## Toxoplasma gondii TGGT1_259950, carbonate dehydratase, eukaryotic-type domain-containing protein

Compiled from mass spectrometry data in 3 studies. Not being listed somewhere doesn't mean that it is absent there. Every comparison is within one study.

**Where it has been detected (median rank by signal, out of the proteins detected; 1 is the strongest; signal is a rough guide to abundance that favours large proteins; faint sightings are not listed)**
• cultured cells; #1600 of 2600 (1 study)
• tachyzoites; #2500 of 4800 (2 studies, 2100 to 2800)

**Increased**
• iron depletion (deferoxamine) vs control [Toxoplasma gondii GT1 tachyzoites purified from infected human foreskin fibroblast cultures]: 2x (n=3)